**Amuc_1053, Outer membrane protein assembly factor BamA in Akkermansia muciniphila [B2UQZ4]**

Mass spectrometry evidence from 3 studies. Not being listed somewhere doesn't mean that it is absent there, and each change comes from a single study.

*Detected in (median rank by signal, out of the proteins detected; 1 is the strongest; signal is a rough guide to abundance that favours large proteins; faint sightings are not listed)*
• cultured cells [#150 of 1100 (2 studies, 92 to 200)]
• feces (Mus musculus with Bacteroides caecimuris with Akkermansia muciniphila) [#1600 of 3900 (1 study)]

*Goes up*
• feces of gnotobiotic mice colonized with Bacteroides caecimuris; added Akkermansia muciniphila vs Bacteroides caecimuris alone, in control mice: quantified only in wild type, +Akkermansia (n=6)
• feces of gnotobiotic mice colonized with Bacteroides caecimuris; added Akkermansia muciniphila vs Bacteroides caecimuris alone, in Hsp60-deleted mice: quantified only in Hsp60 deletion, +Akkermansia (n=6)